SAOUHSC_01794, Glyceraldehyde-3-phosphate dehydrogenase in Staphylococcus aureus

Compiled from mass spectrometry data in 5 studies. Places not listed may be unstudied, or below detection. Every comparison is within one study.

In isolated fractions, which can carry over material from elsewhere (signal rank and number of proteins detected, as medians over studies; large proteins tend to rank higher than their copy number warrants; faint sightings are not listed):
  cultured cells, cell surface	rank 80 of 750 (1 study)

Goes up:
  A549 cell infection environment vs TSB medium — ciprofloxacin-resistant Staphylococcus aureus (strain NCTC 8325 background) — 2× (n=3)
  monensin-resistant mutant 2 vs susceptible parent strain — Staphylococcus aureus USA300 JE2 strains grown in Mueller-Hinton broth — 1.3× (n=2)
  monensin-resistant mutant 3 vs susceptible parent strain — Staphylococcus aureus USA300 JE2 strains grown in Mueller-Hinton broth — 1.9× (n=2)
  monensin-resistant mutant 4 vs susceptible parent strain — Staphylococcus aureus USA300 JE2 strains grown in Mueller-Hinton broth — 2× (n=2)

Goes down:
  stp deletion vs wild type — Staphylococcus aureus cultures exposed to acidic DMEM — 1.6× (n=4)
  ciprofloxacin-resistant vs ciprofloxacin-sensitive strain, both in TSB medium — ciprofloxacin-resistant Staphylococcus aureus (strain NCTC 8325 background) vs ciprofloxacin-sensitive Staphylococcus aureus (strain NCTC 8325 background) — 2.1× (n=3)
  3.13 µM I16 vs DMSO, exponential phase — Staphylococcus aureus NCTC 8325 cultures in exponential growth phase — 4.2× (n=3)
  3.13 µM I16 vs DMSO, stationary phase — Staphylococcus aureus NCTC 8325 cultures in stationary growth phase — 1.8× (n=3)